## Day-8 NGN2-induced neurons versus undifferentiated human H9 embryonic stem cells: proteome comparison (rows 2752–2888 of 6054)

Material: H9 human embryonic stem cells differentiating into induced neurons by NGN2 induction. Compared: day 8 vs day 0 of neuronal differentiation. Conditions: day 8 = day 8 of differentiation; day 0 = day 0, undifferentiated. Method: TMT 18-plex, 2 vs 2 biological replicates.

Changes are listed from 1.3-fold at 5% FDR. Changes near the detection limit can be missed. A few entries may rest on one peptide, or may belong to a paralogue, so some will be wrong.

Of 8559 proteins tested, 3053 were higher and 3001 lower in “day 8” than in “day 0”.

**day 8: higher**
{"gene name": "TMCC1", "protein": "Transmembrane and coiled-coil domains protein 1", "fold change": "2.2-fold", "replicates agreeing": "2/2", "q": "1e-05"}
{"gene name": "GPSM2", "protein": "G-protein-signaling modulator 2", "fold change": "2.2-fold", "replicates agreeing": "2/2", "q": "4e-06"}
{"gene name": "R3HDM2", "protein": "R3H domain-containing protein 2", "fold change": "2.2-fold", "replicates agreeing": "2/2", "q": "3e-06"}
{"gene name": "RPS6KA5", "protein": "Ribosomal protein S6 kinase alpha-5", "fold change": "2.2-fold", "replicates agreeing": "2/2", "q": "4e-07"}
{"gene name": "P4HA2", "protein": "Prolyl 4-hydroxylase subunit alpha-2", "fold change": "2.2-fold", "replicates agreeing": "2/2", "q": "8e-07"}
{"gene name": "NKIRAS1", "protein": "NF-kappa-B inhibitor-interacting Ras-like protein 1", "fold change": "2.2-fold", "replicates agreeing": "2/2", "q": "4e-07"}
{"gene name": "MAPDA", "protein": "N6-Methyl-AMP deaminase", "fold change": "2.2-fold", "replicates agreeing": "2/2", "q": "2e-05"}
{"gene name": "PRKAA2", "protein": "5'-AMP-activated protein kinase catalytic subunit alpha-2", "fold change": "2.2-fold", "replicates agreeing": "2/2", "q": "6e-07"}
{"gene name": "COQ8A", "protein": "Atypical kinase COQ8A, mitochondrial", "fold change": "2.2-fold", "replicates agreeing": "2/2", "q": "6e-07"}
{"gene name": "APAF1", "protein": "Apoptotic protease-activating factor 1", "fold change": "2.2-fold", "replicates agreeing": "2/2", "q": "2e-07"}
{"gene name": "ZNF641", "protein": "Zinc finger protein 641", "fold change": "2.2-fold", "replicates agreeing": "2/2", "q": 0.0002}
{"gene name": "CCM2", "protein": "Cerebral cavernous malformations 2 protein", "fold change": "2.2-fold", "replicates agreeing": "2/2", "q": "6e-06"}
{"gene name": "PDZRN3", "protein": "E3 ubiquitin-protein ligase PDZRN3", "fold change": "2.2-fold", "replicates agreeing": "2/2", "q": "4e-07"}
{"gene name": "WASF3", "protein": "Actin-binding protein WASF3", "fold change": "2.2-fold", "replicates agreeing": "2/2", "q": "1e-06"}
{"gene name": "RTL8A", "protein": "Retrotransposon Gag-like protein 8A", "fold change": "2.2-fold", "replicates agreeing": "2/2", "q": 0.0001}
{"gene name": "WIPI1", "protein": "WD repeat domain phosphoinositide-interacting protein 1", "fold change": "2.2-fold", "replicates agreeing": "2/2", "q": 0.0002}
{"gene name": "SOAT1", "protein": "Sterol O-acyltransferase 1", "fold change": "2.2-fold", "replicates agreeing": "2/2", "q": "3e-06"}
{"gene name": "BORCS5", "protein": "BLOC-1-related complex subunit 5", "fold change": "2.2-fold", "replicates agreeing": "2/2", "q": "2e-06"}
{"gene name": "ITGB1BP1", "protein": "Integrin beta-1-binding protein 1", "fold change": "2.2-fold", "replicates agreeing": "2/2", "q": 0.0002}
{"gene name": "STX7", "protein": "Syntaxin-7", "fold change": "2.2-fold", "replicates agreeing": "2/2", "q": "2e-07"}
{"gene name": "AKAP7", "protein": "A-kinase anchor protein 7 isoform gamma", "fold change": "2.2-fold", "replicates agreeing": "2/2", "q": 0.0002}
{"gene name": "UVRAG", "protein": "UV radiation resistance-associated gene protein", "fold change": "2.2-fold", "replicates agreeing": "2/2", "q": "8e-06"}
{"gene name": "CHCHD4", "protein": "Mitochondrial intermembrane space import and assembly protein 40", "fold change": "2.2-fold", "replicates agreeing": "2/2", "q": "3e-05"}
{"gene name": "PIN1", "protein": "Peptidyl-prolyl cis-trans isomerase NIMA-interacting 1", "fold change": "2.2-fold", "replicates agreeing": "2/2", "q": "2e-07"}
{"gene name": "GGH", "protein": "Gamma-glutamyl hydrolase", "fold change": "2.2-fold", "replicates agreeing": "2/2", "q": "2e-07"}
{"gene name": "ARID3A", "protein": "AT-rich interactive domain-containing protein 3A", "fold change": "2.2-fold", "replicates agreeing": "2/2", "q": "7e-07"}
{"gene name": "GLUD1", "protein": "Glutamate dehydrogenase 1, mitochondrial", "fold change": "2.2-fold", "replicates agreeing": "2/2", "q": "3e-07"}
{"gene name": "XPC", "protein": "DNA repair protein complementing XP-C cells", "fold change": "2.2-fold", "replicates agreeing": "2/2", "q": "4e-06"}
{"gene name": "PFDN4", "protein": "Prefoldin subunit 4", "fold change": "2.2-fold", "replicates agreeing": "2/2", "q": 0.0001}
{"gene name": "MCC", "protein": "Colorectal mutant cancer protein", "fold change": "2.2-fold", "replicates agreeing": "2/2", "q": "3e-07"}
{"gene name": "ARHGEF10L", "protein": "Rho guanine nucleotide exchange factor 10-like protein", "fold change": "2.2-fold", "replicates agreeing": "2/2", "q": "3e-07"}
{"gene name": "COMMD5", "protein": "COMM domain-containing protein 5", "fold change": "2.2-fold", "replicates agreeing": "2/2", "q": "4e-07"}
{"gene name": "OGFRL1", "protein": "Opioid growth factor receptor-like protein 1", "fold change": "2.2-fold", "replicates agreeing": "2/2", "q": "5e-05"}
{"gene name": "TIGAR", "protein": "Fructose-2,6-bisphosphatase TIGAR", "fold change": "2.2-fold", "replicates agreeing": "2/2", "q": "1e-06"}
{"gene name": "TBC1D2B", "protein": "TBC1 domain family member 2B", "fold change": "2.2-fold", "replicates agreeing": "2/2", "q": "8e-07"}
{"gene name": "WDR13", "protein": "WD repeat-containing protein 13", "fold change": "2.2-fold", "replicates agreeing": "2/2", "q": "2e-07"}
{"gene name": "MICAL3", "protein": "[F-actin]-monooxygenase MICAL3", "fold change": "2.2-fold", "replicates agreeing": "2/2", "q": "3e-07"}
{"gene name": "FAM107B", "protein": "Protein FAM107B", "fold change": "2.2-fold", "replicates agreeing": "2/2", "q": "2e-05"}
{"gene name": "OXSR1", "protein": "Serine/threonine-protein kinase OSR1", "fold change": "2.2-fold", "replicates agreeing": "2/2", "q": "4e-07"}
{"gene name": "NUDT10", "protein": "Diphosphoinositol polyphosphate phosphohydrolase 3-alpha", "fold change": "2.2-fold", "replicates agreeing": "2/2", "q": "5e-06"}
{"gene name": "RMC1", "protein": "Regulator of MON1-CCZ1 complex", "fold change": "2.2-fold", "replicates agreeing": "2/2", "q": "2e-06"}
{"gene name": "CKAP4", "protein": "Cytoskeleton-associated protein 4", "fold change": "2.2-fold", "replicates agreeing": "2/2", "q": "3e-07"}
{"gene name": "TP53I13", "protein": "Tumor protein p53-inducible protein 13", "fold change": "2.2-fold", "replicates agreeing": "2/2", "q": "5e-05"}
{"gene name": "S100A13", "protein": "Protein S100-A13", "fold change": "2.2-fold", "replicates agreeing": "2/2", "q": "3e-06"}
{"gene name": "PGM1", "protein": "Phosphoglucomutase-1", "fold change": "2.2-fold", "replicates agreeing": "2/2", "q": "3e-07"}
{"gene name": "CNNM4", "protein": "Metal transporter CNNM4", "fold change": "2.2-fold", "replicates agreeing": "2/2", "q": "6e-07"}
{"gene name": "SEC22B", "protein": "Vesicle-trafficking protein SEC22b", "fold change": "2.2-fold", "replicates agreeing": "2/2", "q": "7e-05"}
{"gene name": "UAP1", "protein": "UDP-N-acetylhexosamine pyrophosphorylase", "fold change": "2.2-fold", "replicates agreeing": "2/2", "q": "3e-07"}
{"gene name": "NDUFB7", "protein": "NADH dehydrogenase [ubiquinone] 1 beta subcomplex subunit 7", "fold change": "2.2-fold", "replicates agreeing": "2/2", "q": "3e-07"}
{"gene name": "SH2B2", "protein": "SH2B adapter protein 2", "fold change": "2.2-fold", "replicates agreeing": "2/2", "q": "1e-05"}
{"gene name": "CDS2", "protein": "Phosphatidate cytidylyltransferase 2", "fold change": "2.2-fold", "replicates agreeing": "2/2", "q": "1e-06"}
{"gene name": "FZD3", "protein": "Frizzled-3", "fold change": "2.2-fold", "replicates agreeing": "2/2", "q": "2e-05"}
{"gene name": "NT5DC3", "protein": "5'-nucleotidase domain-containing protein 3", "fold change": "2.2-fold", "replicates agreeing": "2/2", "q": "6e-07"}
{"gene name": "SARS1", "protein": "Serine--tRNA ligase, cytoplasmic", "fold change": "2.2-fold", "replicates agreeing": "2/2", "q": "3e-07"}
{"gene name": "BPNT1", "protein": "3'(2'),5'-bisphosphate nucleotidase 1", "fold change": "2.2-fold", "replicates agreeing": "2/2", "q": "3e-07"}
{"gene name": "ADAT1", "protein": "tRNA-specific adenosine deaminase 1", "fold change": "2.1-fold", "replicates agreeing": "2/2", "q": "1e-05"}
{"gene name": "PTPRA", "protein": "Receptor-type tyrosine-protein phosphatase alpha", "fold change": "2.1-fold", "replicates agreeing": "2/2", "q": "5e-07"}
{"gene name": "GNPTG", "protein": "N-acetylglucosamine-1-phosphotransferase subunit gamma", "fold change": "2.1-fold", "replicates agreeing": "2/2", "q": "8e-05"}
{"gene name": "RCN2", "protein": "Reticulocalbin-2", "fold change": "2.1-fold", "replicates agreeing": "2/2", "q": "5e-06"}
{"gene name": "KAZN", "protein": "Kazrin", "fold change": "2.1-fold", "replicates agreeing": "2/2", "q": "4e-06"}
{"gene name": "SLC25A40", "protein": "Mitochondrial glutathione transporter SLC25A40", "fold change": "2.1-fold", "replicates agreeing": "2/2", "q": "2e-06"}
{"gene name": "POGLUT1", "protein": "Protein O-glucosyltransferase 1", "fold change": "2.1-fold", "replicates agreeing": "2/2", "q": "3e-07"}
{"gene name": "TMEM231", "protein": "Transmembrane protein 231", "fold change": "2.1-fold", "replicates agreeing": "2/2", "q": 0.0001}
{"gene name": "CD82", "protein": "CD82 antigen", "fold change": "2.1-fold", "replicates agreeing": "2/2", "q": "1e-05"}
{"gene name": "VPS8", "protein": "Vacuolar protein sorting-associated protein 8 homolog", "fold change": "2.1-fold", "replicates agreeing": "2/2", "q": "3e-07"}
{"gene name": "NFATC3", "protein": "Nuclear factor of activated T-cells, cytoplasmic 3", "fold change": "2.1-fold", "replicates agreeing": "2/2", "q": "9e-06"}
{"gene name": "RYR1", "protein": "Ryanodine receptor 1", "fold change": "2.1-fold", "replicates agreeing": "2/2", "q": "2e-06"}
{"gene name": "GABPB2", "protein": "GA-binding protein subunit beta-2", "fold change": "2.1-fold", "replicates agreeing": "2/2", "q": "4e-05"}
{"gene name": "MT-ND1", "protein": "NADH-ubiquinone oxidoreductase chain 1", "fold change": "2.1-fold", "replicates agreeing": "2/2", "q": "7e-06"}

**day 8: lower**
{"gene": "BEX3", "name": "Protein BEX3", "fold change": "2.1-fold", "replicates agreeing": "2/2", "q": "7e-05"}
{"gene": "SHC1", "name": "SHC-transforming protein 1", "fold change": "2.1-fold", "replicates agreeing": "2/2", "q": "4e-07"}
{"gene": "TRMT112", "name": "Multifunctional methyltransferase subunit TRM112-like protein", "fold change": "2.1-fold", "replicates agreeing": "2/2", "q": "3e-06"}
{"gene": "CPAP", "name": "Centrosomal P4.1-associated protein", "fold change": "2.1-fold", "replicates agreeing": "2/2", "q": "3e-06"}
{"gene": "HMCN1", "name": "Hemicentin-1", "fold change": "2.1-fold", "replicates agreeing": "2/2", "q": "9e-05"}
{"gene": "AGPS", "name": "Alkyldihydroxyacetonephosphate synthase, peroxisomal", "fold change": "2.1-fold", "replicates agreeing": "2/2", "q": "4e-07"}
{"gene": "BUD23", "name": "18S rRNA (guanine-N(7))-methyltransferase", "fold change": "2.1-fold", "replicates agreeing": "2/2", "q": "7e-05"}
{"gene": "ERCC3", "name": "General transcription and DNA repair factor IIH helicase/translocase subunit XPB", "fold change": "2.1-fold", "replicates agreeing": "2/2", "q": "3e-07"}
{"gene": "STXBP3", "name": "Syntaxin-binding protein 3", "fold change": "2.1-fold", "replicates agreeing": "2/2", "q": "3e-06"}
{"gene": "ENPP5", "name": "Ectonucleotide pyrophosphatase/phosphodiesterase family member 5", "fold change": "2.1-fold", "replicates agreeing": "2/2", "q": 0.0002}
{"gene": "DENND11", "name": "DENN domain-containing protein 11", "fold change": "2.1-fold", "replicates agreeing": "2/2", "q": "2e-05"}
{"gene": "RSL1D1", "name": "Ribosomal L1 domain-containing protein 1", "fold change": "2.1-fold", "replicates agreeing": "2/2", "q": "3e-07"}
{"gene": "RPS23", "name": "Small ribosomal subunit protein uS12", "fold change": "2.1-fold", "replicates agreeing": "2/2", "q": "4e-07"}
{"gene": "ANO9", "name": "Anoctamin-9", "fold change": "2.1-fold", "replicates agreeing": "2/2", "q": 0.0004}
{"gene": "NUP133", "name": "Nuclear pore complex protein Nup133", "fold change": "2.1-fold", "replicates agreeing": "2/2", "q": "5e-07"}
{"gene": "PDAP1", "name": "28 kDa heat- and acid-stable phosphoprotein", "fold change": "2.1-fold", "replicates agreeing": "2/2", "q": "1e-06"}
{"gene": "INO80C", "name": "INO80 complex subunit C", "fold change": "2.1-fold", "replicates agreeing": "2/2", "q": "5e-06"}
{"gene": "NACA4P", "name": "Putative nascent polypeptide-associated complex subunit alpha-like protein", "fold change": "2.1-fold", "replicates agreeing": "2/2", "q": 0.0002}
{"gene": "ARGLU1", "name": "Arginine and glutamate-rich protein 1", "fold change": "2.1-fold", "replicates agreeing": "2/2", "q": 0.0001}
{"gene": "DDX20", "name": "Probable ATP-dependent RNA helicase DDX20", "fold change": "2.1-fold", "replicates agreeing": "2/2", "q": "8e-07"}
{"gene": "SLC45A4", "name": "Solute carrier family 45 member 4", "fold change": "2.1-fold", "replicates agreeing": "2/2", "q": "4e-06"}
{"gene": "PTRHD1", "name": "Putative peptidyl-tRNA hydrolase PTRHD1", "fold change": "2.1-fold", "replicates agreeing": "2/2", "q": "9e-06"}
{"gene": "LPP", "name": "Lipoma-preferred partner", "fold change": "2.1-fold", "replicates agreeing": "2/2", "q": "4e-07"}
{"gene": "STK35", "name": "Serine/threonine-protein kinase 35", "fold change": "2.1-fold", "replicates agreeing": "2/2", "q": "1e-05"}
{"gene": "FASTKD5", "name": "FAST kinase domain-containing protein 5, mitochondrial", "fold change": "2.1-fold", "replicates agreeing": "2/2", "q": "5e-07"}
{"gene": "NME2P1", "name": "Putative nucleoside diphosphate kinase", "fold change": "2.1-fold", "replicates agreeing": "2/2", "q": "8e-05"}
{"gene": "FIRRM", "name": "FIGNL1-interacting regulator of recombination and mitosis", "fold change": "2.1-fold", "replicates agreeing": "2/2", "q": "3e-05"}
{"gene": "PSIP1", "name": "PC4 and SFRS1-interacting protein", "fold change": "2.1-fold", "replicates agreeing": "2/2", "q": "1e-05"}
{"gene": "RNF10", "name": "E3 ubiquitin-protein ligase RNF10", "fold change": "2.1-fold", "replicates agreeing": "2/2", "q": "1e-06"}
{"gene": "RPL7A", "name": "Large ribosomal subunit protein eL8", "fold change": "2.1-fold", "replicates agreeing": "2/2", "q": "3e-07"}
{"gene": "CEP192", "name": "Centrosomal protein of 192 kDa", "fold change": "2.1-fold", "replicates agreeing": "2/2", "q": "3e-07"}
{"gene": "NMRAL1", "name": "NmrA-like family domain-containing protein 1", "fold change": "2.1-fold", "replicates agreeing": "2/2", "q": "1e-06"}
{"gene": "TAF6", "name": "Transcription initiation factor TFIID subunit 6", "fold change": "2.1-fold", "replicates agreeing": "2/2", "q": "3e-07"}
{"gene": "ORC3", "name": "Origin recognition complex subunit 3", "fold change": "2.1-fold", "replicates agreeing": "2/2", "q": "1e-05"}
{"gene": "ALG1", "name": "Chitobiosyldiphosphodolichol beta-mannosyltransferase", "fold change": "2.1-fold", "replicates agreeing": "2/2", "q": "2e-06"}
{"gene": "DUSP23", "name": "Dual specificity protein phosphatase 23", "fold change": "2.1-fold", "replicates agreeing": "2/2", "q": "1e-05"}
{"gene": "PNO1", "name": "RNA-binding protein PNO1", "fold change": "2.1-fold", "replicates agreeing": "2/2", "q": "4e-05"}
{"gene": "ADAT2", "name": "tRNA-specific adenosine deaminase 2", "fold change": "2.1-fold", "replicates agreeing": "2/2", "q": "3e-05"}
{"gene": "DDX31", "name": "ATP-dependent DNA helicase DDX31", "fold change": "2.1-fold", "replicates agreeing": "2/2", "q": "3e-07"}
{"gene": "LPCAT1", "name": "Lysophosphatidylcholine acyltransferase 1", "fold change": "2.1-fold", "replicates agreeing": "2/2", "q": "1e-06"}
{"gene": "CLIC1", "name": "Chloride intracellular channel protein 1", "fold change": "2.1-fold", "replicates agreeing": "2/2", "q": "3e-06"}
{"gene": "SV2A", "name": "Synaptic vesicle glycoprotein 2A", "fold change": "2.1-fold", "replicates agreeing": "2/2", "q": "3e-07"}
{"gene": "ESS2", "name": "Splicing factor ESS-2 homolog", "fold change": "2.1-fold", "replicates agreeing": "2/2", "q": "7e-07"}
{"gene": "YJU2", "name": "Splicing factor YJU2", "fold change": "2.1-fold", "replicates agreeing": "2/2", "q": "4e-06"}
{"gene": "KRI1", "name": "Protein KRI1 homolog", "fold change": "2.1-fold", "replicates agreeing": "2/2", "q": "5e-05"}
{"gene": "RAVER1", "name": "Ribonucleoprotein PTB-binding 1", "fold change": "2.1-fold", "replicates agreeing": "2/2", "q": "6e-07"}
{"gene": "XIAP", "name": "E3 ubiquitin-protein ligase XIAP", "fold change": "2.1-fold", "replicates agreeing": "2/2", "q": "4e-07"}
{"gene": "ARID3B", "name": "AT-rich interactive domain-containing protein 3B", "fold change": "2.1-fold", "replicates agreeing": "2/2", "q": "4e-07"}
{"gene": "EIF3L", "name": "Eukaryotic translation initiation factor 3 subunit L", "fold change": "2.1-fold", "replicates agreeing": "2/2", "q": "5e-07"}
{"gene": "EIF5A", "name": "Eukaryotic translation initiation factor 5A-1", "fold change": "2.1-fold", "replicates agreeing": "2/2", "q": "4e-06"}
{"gene": "NOP53", "name": "Ribosome biogenesis protein NOP53", "fold change": "2.1-fold", "replicates agreeing": "2/2", "q": "5e-06"}
{"gene": "KATNAL2", "name": "Katanin p60 ATPase-containing subunit A-like 2", "fold change": "2.1-fold", "replicates agreeing": "2/2", "q": "4e-05"}
{"gene": "PFN1", "name": "Profilin-1", "fold change": "2.1-fold", "replicates agreeing": "2/2", "q": "5e-07"}
{"gene": "CSDE1", "name": "Cold shock domain-containing protein E1", "fold change": "2.1-fold", "replicates agreeing": "2/2", "q": "2e-06"}
{"gene": "NCL", "name": "Nucleolin", "fold change": "2.1-fold", "replicates agreeing": "2/2", "q": "2e-06"}
{"gene": "TIMM44", "name": "Mitochondrial import inner membrane translocase subunit TIM44", "fold change": "2-fold", "replicates agreeing": "2/2", "q": "4e-07"}
{"gene": "NOP56", "name": "Nucleolar protein 56", "fold change": "2-fold", "replicates agreeing": "2/2", "q": "2e-06"}
{"gene": "NXT2", "name": "NTF2-related export protein 2", "fold change": "2-fold", "replicates agreeing": "2/2", "q": "3e-05"}
{"gene": "RPF1", "name": "Ribosome production factor 1", "fold change": "2-fold", "replicates agreeing": "2/2", "q": "1e-06"}
{"gene": "ATAD3A", "name": "ATPase family AAA domain-containing protein 3A", "fold change": "2-fold", "replicates agreeing": "2/2", "q": "1e-06"}
{"gene": "BIRC6", "name": "Dual E2 ubiquitin-conjugating enzyme/E3 ubiquitin-protein ligase BIRC6", "fold change": "2-fold", "replicates agreeing": "2/2", "q": "4e-07"}
{"gene": "IDE", "name": "Insulin-degrading enzyme", "fold change": "2-fold", "replicates agreeing": "2/2", "q": "4e-07"}
{"gene": "RPLP0", "name": "Large ribosomal subunit protein uL10", "fold change": "2-fold", "replicates agreeing": "2/2", "q": "2e-06"}
{"gene": "WDR59", "name": "GATOR2 complex protein WDR59", "fold change": "2-fold", "replicates agreeing": "2/2", "q": "1e-05"}
{"gene": "PI4K2B", "name": "Phosphatidylinositol 4-kinase type 2-beta", "fold change": "2-fold", "replicates agreeing": "2/2", "q": "2e-05"}
{"gene": "FAM241B", "name": "Protein FAM241B", "fold change": "2-fold", "replicates agreeing": "2/2", "q": "6e-05"}
{"gene": "TRIM56", "name": "E3 ubiquitin-protein ligase TRIM56", "fold change": "2-fold", "replicates agreeing": "2/2", "q": "1e-06"}
{"gene": "P3H4", "name": "Endoplasmic reticulum protein SC65", "fold change": "2-fold", "replicates agreeing": "2/2", "q": "7e-07"}